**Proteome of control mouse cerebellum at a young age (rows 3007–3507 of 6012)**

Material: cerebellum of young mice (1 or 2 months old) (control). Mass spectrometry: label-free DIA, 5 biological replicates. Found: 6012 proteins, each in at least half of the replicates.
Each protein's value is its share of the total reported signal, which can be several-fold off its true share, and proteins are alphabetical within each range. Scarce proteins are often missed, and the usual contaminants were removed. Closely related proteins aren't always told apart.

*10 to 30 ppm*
- Aass
- Abcb10
- Abcf1
- Abcg1
- Abcg2
- Abraxas2
- Actl6a
- Acyp2
- Adarb1
- Adcyap1r1
- Adgrb1
- Adgrg1
- Adpgk
- Afap1l2
- Agpat4
- Ahdc1
- Amacr
- Ankib1
- Ankrd28
- Anks1b
- Ano8
- Apba1
- Apba2
- Arfgap3
- Arfgef2
- Arglu1
- Arhgap23
- Arhgdib
- Arhgef10
- Arhgef2
- Arhgef9
- Arl15
- Armcx3
- Arsa
- Arvcf
- Ash2l
- Astn2
- Atat1
- Atg101
- Atpaf1
- Atrx
- Babam1
- Bad
- Bcas2
- Bcas3
- Bltp3b
- Bop1
- Borcs6
- Brd3
- Bri3bp
- C3
- C9orf72
- Cad
- Camk1d
- Camlg
- Camsap3
- Cars2
- Casp3
- Cbr4
- Ccdc124
- Ccdc127
- Ccdc136
- Ccdc22
- Ccdc51
- Cdc16
- Cdc23
- Cdc40
- Cdk9
- Cdkn2aip
- Cdr2l
- Cfap20
- Cfap36
- Cfh
- Champ1
- Chd2
- Chm
- Ciapin1
- Cic
- Cirbp
- Cisd2
- Clpx
- Cmbl
- Cnot3
- Cnpy2
- Coasy
- Cog3
- Col15a1
- Col6a1
- Col6a2
- Cops8
- Coq9
- Cpsf1
- Cpsf4
- Crbn
- Crebbp
- Creg1
- Creld1
- Creld2
- Crnkl1
- Crppa
- Csad
- Csk
- Csnk1d
- Csnk1g1
- Cstf1
- Ctif
- Ctps1
- Ctps2
- Ctr9
- Ctsl
- Ctsz
- Cttnbp2
- Cttnbp2nl
- Cux1
- Cyria
- Dag1
- Daglb
- Dcaf8
- Dctn4
- Dcun1d2
- Degs1
- Dennd11
- Dhx36
- Diaph1
- Dipk2a
- Dkc1
- Dlgap1
- Dmwd
- Dmxl1
- Dnajc16
- Dnajc3
- Dnajc9
- Dnmt1
- Dock4
- Dock7
- Dusp28
- Ecsit
- Ednrb
- Efr3a
- Egfr
- Ehd2
- Eif2s2
- Elac2
- Elmod2
- Emc2
- Eml6
- Erlec1
- Erlin1
- Eva1a
- Exoc5
- Exoc8
- Extl2
- Fads6
- Fam210a
- Fbxl15
- Fez1
- Fhip2a
- Fhit
- Fip1l1
- Fmnl2
- Fn1
- Fn3k
- Fntb
- Frg1
- Frmd5
- Frmd8
- Fzd7
- Gabpa
- Galc
- Gale
- Galk2
- Gba1
- Gc
- Gdf10
- Gfod1
- Gga3
- Ggt1
- Ghitm
- Glcci1
- Glrx5
- Gnal
- Golga1
- Golga2
- Gopc
- Gorasp2
- Gpaa1
- Gpld1
- Grin2c
- Gripap1
- Grsf1
- Gss
- Gstk1
- Gtf3c1
- Gtf3c2
- Gtf3c4
- Gtpbp1
- Guf1
- Gys1
- Hacl1
- Hdac11
- Hddc2
- Hectd3
- Herc4
- Hmbs
- Hmg20a
- Hmgcs2
- Hook1
- Idi1
- Igbp1
- Igsf11
- Il16
- Ilvbl
- Inf2
- Inpp5f
- Ipo4
- Iqcb1
- Iscu
- Itga3
- Itgb5
- Iws1
- Jam2
- Katnb1
- Kazn
- Kcnj16
- Kiaa1549
- Kif1c
- Kndc1
- Kng1
- Lama2
- Lama5
- Lemd2
- Lemd3
- Lrba
- Lrch1
- Lrrc57
- Lrsam1
- Lsm1
- Lsm14a
- Ly6h
- Maea
- Magi2
- Map2k2
- Map2k7
- Map7d2
- Mblac2
- Memo1
- Mfsd4a
- Mib2
- Miga1
- Mipep
- Mlec
- Mmaa
- Mocs3
- Mogs
- Mpv17
- Mrpl13
- Mrpl4
- Mrpl49
- Mrps23
- Mrps34
- Msh6
- Mta1
- Mtfp1
- Mtmr12
- Mtrex
- Mtus2
- Myl9
- Myo1b
- Nanp
- Naprt
- Ncoa5
- Ncoa7
- Ndel1
- Ndufaf4
- Nenf
- Nfyc
- Nhlrc2
- Nkiras1
- Nlgn1
- Npepl1
- Nqo1
- Nqo2
- Nrbp1
- Nrbp2
- Nsun2
- Nt5c3a
- Nudcd1
- Nudt7
- Nxf1
- Oga
- Ogfr
- Osbp2
- Osbpl6
- Otud6b
- P2rx7
- P33monox
- Paox
- Parp1
- Paxbp1
- Pcm1
- Pcmtd1
- Pde10a
- Pde1b
- Pdzd11
- Pef1
- Pepd
- Pex19
- Pgbd5
- Pgm2
- Pgm3
- Pgm5
- Pgpep1
- Pgrmc2
- Phaf1
- Phc2
- Phka1
- Phkg1
- Pi4k2a
- Picalm
- Pik3ca
- Pin4
- Pitpnm2
- Pitpnm3
- Pkia
- Plcg1
- Plch2
- Plekhb2
- Plgrkt
- Plxna1
- Polb
- Polr2g
- Pom121
- Pomgnt2
- Pon2
- Ppih
- Ppm1f
- Ppox
- Ppp1r12c
- Ppp1r14b
- Ppp1r8
- Ppp4r4
- Ppp6r3
- Prex2
- Prkaca
- Prkci
- Prkg1
- Prp4k
- Prrc1
- Psme2
- Pten
- Ptges2
- Ptgr1
- Ptk7
- Ptp4a2
- Ptpmt1
- Pxn
- Qrich1
- Rab39b
- Rb1cc1
- Rbbp5
- Rbbp7
- Rbm12
- Rbm17
- Rbm26
- Reep1
- Reep5
- Reps1
- Rftn2
- Rgs8
- Rims3
- Rims4
- Ring1
- Ripor1
- Rmdn1
- Rmnd1
- Rnf126
- Rnf14
- Rpain
- Rpe
- Rpl18
- Rprd1b
- Rprd2
- Rps6kc1
- Rptor
- Rraga
- Rtf2
- Rusf1
- Sardh
- Sbds
- Scaf8
- Scfd1
- Scg5
- Scly
- Scoc
- Scyl1
- Sdhaf4
- Sdhd
- Sec14l1
- Sec16a
- Sec23b
- Selenoo
- Sema7a
- Sephs2
- Septin10
- Sf3b6
- Sgpl1
- Shoc2
- Sin3a
- Skt
- Slc2a13
- Slc30a9
- Slc39a6
- Slc44a2
- Slc4a8
- Slc8a3
- Slirp
- Slitrk1
- Smap2
- Smarcb1
- Smarcd1
- Smpd1
- Smpd4
- Smpdl3a
- Snrk
- Snrnp27
- Snx16
- Snx30
- Sorcs2
- Specc1
- Spin1
- Srp54
- Srp68
- Srp9
- Srprb
- Srsf10
- Stambp
- Stat3
- Stat5b
- Stk38l
- Stoml2
- Strada
- Stx17
- Supt16h
- Svop
- Sympk
- Syt9
- Taok2
- Tars2
- Tars3
- Tbc1d24
- Tbc1d8b
- Tbcc
- Tcp11l1
- Thoc2
- Thoc3
- Tiam1
- Timmdc1
- Tk2
- Tmcc2
- Tmed5
- Tmod3
- Tnik
- Tra2b
- Trappc11
- Trappc5
- Trim46
- Trim9
- Trpv2
- Ttc3
- Tubb6
- Tubg1
- Uba6
- Ubap2
- Ube2q1
- Ube2z
- Ube3b
- Ubtd2
- Uck1
- Uckl1
- Ugcg
- Uqcc3
- Usp6nl
- Vamp8
- Vcam1
- Vma22
- Vps26a
- Vps35l
- Vps39
- Vps4b
- Vps52
- Vrk3
- Wasf1
- Washc1
- Washc2
- Xpot
- Ybx1
- Yif1b
- Yme1l1
- Zc3h4
- Zfyve1
- Znf148